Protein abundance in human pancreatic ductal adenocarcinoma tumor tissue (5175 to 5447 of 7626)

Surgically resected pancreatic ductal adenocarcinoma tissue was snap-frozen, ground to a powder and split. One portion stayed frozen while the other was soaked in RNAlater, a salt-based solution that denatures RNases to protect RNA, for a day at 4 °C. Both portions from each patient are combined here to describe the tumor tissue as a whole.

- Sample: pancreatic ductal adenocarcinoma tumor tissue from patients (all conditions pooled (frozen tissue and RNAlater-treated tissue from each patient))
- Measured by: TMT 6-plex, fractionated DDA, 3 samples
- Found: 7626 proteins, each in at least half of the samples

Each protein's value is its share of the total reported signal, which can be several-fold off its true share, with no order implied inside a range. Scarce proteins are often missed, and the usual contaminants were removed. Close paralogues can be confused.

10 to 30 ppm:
- ABCB8 [Q9NUT2]
- AKT1S1 [Q96B36]
- ANKRD13A [Q8IZ07]
- ANKRD17 [O75179]
- ANTXR2 [P58335]
- AP1S3 [Q96PC3]
- APC [P25054]
- ARHGAP30 [Q7Z6I6]
- ARID4B [Q4LE39]
- ARL15 [Q9NXU5]
- ARL2BP [Q9Y2Y0]
- ARSD [P51689]
- ATP11A [P98196]
- BAK1 [Q16611]
- BLOC1S6 [Q9UL45]
- BRD2 [P25440]
- BRI3BP [Q8WY22]
- BTD [P43251]
- C1orf50 [Q9BV19]
- CCDC102A [Q96A19]
- CCNL1 [Q9UK58]
- CFHR5 [Q9BXR6]
- CFP [P27918]
- CHCHD6 [Q9BRQ6]
- CMC1 [Q7Z7K0]
- COQ8A [Q8NI60]
- CRISPLD2 [Q9H0B8]
- CSTF2T [Q9H0L4]
- DDB2 [Q92466]
- DDX47 [Q9H0S4]
- DEGS1 [O15121]
- DYM [Q7RTS9]
- EMC8 [O43402]
- ERCC1 [P07992]
- ERCC2 [P18074]
- ERGIC2 [Q96RQ1]
- ESF1 [Q9H501]
- FADD [Q13158]
- FAM20B [O75063]
- FBLL1 [A6NHQ2]
- FCN3 [O75636]
- FLRT2 [O43155]
- FPGS [Q05932]
- GEM [P55040]
- GIPC2 [Q8TF65]
- GMEB1 [Q9Y692]
- GTF3C4 [Q9UKN8]
- HDDC2 [Q7Z4H3]
- HELZ [P42694]
- HLA-H [P01893]
- HS2ST1 [Q7LGA3]
- IFT56 [A0AVF1]
- IGHV3-43D/IGHV3-9 [P0DP04]
- IGKV1-5 [P01602]
- ISCA2 [Q86U28]
- JMJD1C [Q15652]
- JTB [O76095]
- KIAA2013 [Q8IYS2]
- LANCL2 [Q9NS86]
- LARS2 [Q15031]
- LAS1L [Q9Y4W2]
- LIMD2 [Q9BT23]
- LPA [P08519]
- LPIN1 [Q14693]
- LRCH2 [Q5VUJ6]
- MAN2A2 [P49641]
- MARF1 [Q9Y4F3]
- MCTP2 [Q6DN12]
- MED17 [Q9NVC6]
- METTL5 [Q9NRN9]
- MORC3 [Q14149]
- MORF4L2 [Q15014]
- MRPL43 [Q8N983]
- MT-ND4 [P03905]
- MVK [Q03426]
- NDST1 [P52848]
- NECTIN1 [Q15223]
- NFU1 [Q9UMS0]
- NGLY1 [Q96IV0]
- NUBPL [Q8TB37]
- OGFR [Q9NZT2]
- PALMD [Q9NP74]
- PANX1 [Q96RD7]
- PARD3B [Q8TEW8]
- PCMTD1 [Q96MG8]
- PDK1 [Q15118]
- PEX16 [Q9Y5Y5]
- PGAP1 [Q75T13]
- PI15 [O43692]
- PLGRKT [Q9HBL7]
- PLP2 [Q04941]
- PLTP [P55058]
- POLG [P54098]
- PPIE [Q9UNP9]
- RAB33B [Q9H082]
- RASIP1 [Q5U651]
- RETN [Q9HD89]
- RGN [Q15493]
- RIN3 [Q8TB24]
- RNASE4 [P34096]
- RNASEH2C [Q8TDP1]
- SASH1 [O94885]
- SBNO1 [A3KN83]
- SCUBE3 [Q8IX30]
- SCYL3 [Q8IZE3]
- SELL [P14151]
- SENP1 [Q9P0U3]
- SERPINE1 [P05121]
- SETMAR [Q53H47]
- SIPA1L3 [O60292]
- SIRT5 [Q9NXA8]
- SLC1A4 [P43007]
- SLC30A5 [Q8TAD4]
- SLC43A1 [O75387]
- SLC66A3 [Q8N755]
- SMAD5 [Q99717]
- SPARCL1 [Q14515]
- SPECC1L [Q69YQ0]
- SPPL2A [Q8TCT8]
- SSU72 [Q9NP77]
- ST6GALNAC1 [Q9NSC7]
- TANC1 [Q9C0D5]
- TCEA3 [O75764]
- TDRD7 [Q8NHU6]
- TECPR1 [Q7Z6L1]
- TERF2 [Q15554]
- THG1L [Q9NWX6]
- TIMM29 [Q9BSF4]
- TIMMDC1 [Q9NPL8]
- TJAP1 [Q5JTD0]
- TMEM51 [Q9NW97]
- TNIK [Q9UKE5]
- TOM1L1 [O75674]
- TOX4 [O94842]
- TPD52L1 [Q16890]
- TRIM33 [Q9UPN9]
- TRMT2A [Q8IZ69]
- TSR1 [Q2NL82]
- UBAP1 [Q9NZ09]
- UBR7 [Q8N806]
- USP19 [O94966]
- USP40 [Q9NVE5]
- VPS13D [Q5THJ4]
- VTI1B [Q9UEU0]
- WDR59 [Q6PJI9]
- WDR70 [Q9NW82]
- WIPF2 [Q8TF74]
- WNT5A [P41221]
- WWOX [Q9NZC7]
- XPNPEP3 [Q9NQH7]
- ZC3H7B [Q9UGR2]
- ZEB2 [O60315]
- ZFAND6 [Q6FIF0]
- ZMYM2 [Q9UBW7]
- ZMYM4 [Q5VZL5]

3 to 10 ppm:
- AAR2 [Q9Y312]
- ABI2 [Q9NYB9]
- ACP5 [P13686]
- ACVRL1 [P37023]
- AFG1L [Q8WV93]
- AFG2B [Q9BVQ7]
- ALDH3B1 [P43353]
- ARHGAP27 [Q6ZUM4]
- ARHGAP9 [Q9BRR9]
- ARID2 [Q68CP9]
- ARRB2 [P32121]
- ATG5 [Q9H1Y0]
- AVEN [Q9NQS1]
- BRF1 [Q92994]
- BRMS1 [Q9HCU9]
- C19orf53 [Q9UNZ5]
- CASP10 [Q92851]
- CBLB [Q13191]
- CD2BP2 [O95400]
- CFAP298 [P57076]
- CFAP36 [Q96G28]
- CHMP7 [Q8WUX9]
- CWC27 [Q6UX04]
- CYTH1 [Q15438]
- DCP1B [Q8IZD4]
- DCTPP1 [Q9H773]
- DENND2D [Q9H6A0]
- DGKZ [Q13574]
- DNAJA4 [Q8WW22]
- DNAJC12 [Q9UKB3]
- DOK1 [Q99704]
- DPCD [Q9BVM2]
- DYNC1I1 [O14576]
- ETV6 [P41212]
- EXOC3L4 [Q17RC7]
- EXOSC4 [Q9NPD3]
- FAM107B [Q9H098]
- FAM210A [Q96ND0]
- FAR1 [Q8WVX9]
- FASTKD2 [Q9NYY8]
- FBXO21 [O94952]
- FGGY [Q96C11]
- FHIP1A [Q05DH4]
- GATAD2A [Q86YP4]
- GON7 [Q9BXV9]
- GTF3C3 [Q9Y5Q9]
- HACE1 [Q8IYU2]
- HPF1 [Q9NWY4]
- HPS3 [Q969F9]
- IGF2BP3 [O00425]
- IGHV3OR15-7 [A0A075B7D8]
- IGLV3-19 [P01714]
- INTS6 [Q9UL03]
- ISY1 [Q9ULR0]
- KIN [O60870]
- LIMD1 [Q9UGP4]
- LOXL4 [Q96JB6]
- LRRC8C [Q8TDW0]
- MAP1LC3A [Q9H492]
- MBLAC2 [Q68D91]
- MBOAT2 [Q6ZWT7]
- MCAT [Q8IVS2]
- MED4 [Q9NPJ6]
- MOB3A [Q96BX8]
- MOCS2 [O96007]
- MRM3 [Q9HC36]
- MRPL42 [Q9Y6G3]
- MT-CO3 [P00414]
- MTMR10 [Q9NXD2]
- N4BP1 [O75113]
- NDUFAF7 [Q7L592]
- NHSL3 [Q9P206]
- NIN [Q8N4C6]
- OSBPL5 [Q9H0X9]
- PAF1 [Q8N7H5]
- PAMR1 [Q6UXH9]
- PCDHA7/PCDHA4/PCDHA9 [Q9UN72]
- PCOLCE2 [Q9UKZ9]
- PDZK1/PDZK1P1 [Q5T2W1]
- PHAF1 [Q9BSU1]
- PI4KB [Q9UBF8]
- PPAT [Q06203]
- PRKCH [P24723]
- PTPN7 [P35236]
- RAB19 [A4D1S5]
- RB1CC1 [Q8TDY2]
- RDH10 [Q8IZV5]
- REEP3 [Q6NUK4]
- RHBDF1 [Q96CC6]
- RIMOC1 [A6NDU8]
- RNF167 [Q9H6Y7]
- RPGRIP1 [Q96KN7]
- RPL22L1 [Q6P5R6]
- RXRA [P19793]
- SAP30BP [Q9UHR5]
- SEL1L3 [Q68CR1]
- SEMA4D [Q92854]
- SLC25A16 [P16260]
- SLC25A25 [Q6KCM7]
- SLC37A2 [Q8TED4]
- STEAP1 [Q9UHE8]
- SVIP [Q8NHG7]
- TCEAL3/TCEAL5 [Q969E4]
- TFCP2 [Q12800]
- THTPA [Q9BU02]
- TNIP1 [Q15025]
- TOR3A [Q9H497]
- TRIM26 [Q12899]
- TRMT6 [Q9UJA5]
- TTC39C [Q8N584]
- TTC4 [O95801]
- UBL4A [P11441]
- VARS2 [Q5ST30]
- VMP1 [Q96GC9]
- VSIG1 [Q86XK7]
- WAC [Q9BTA9]
- WDFY3 [Q8IZQ1]
- WDR41 [Q9HAD4]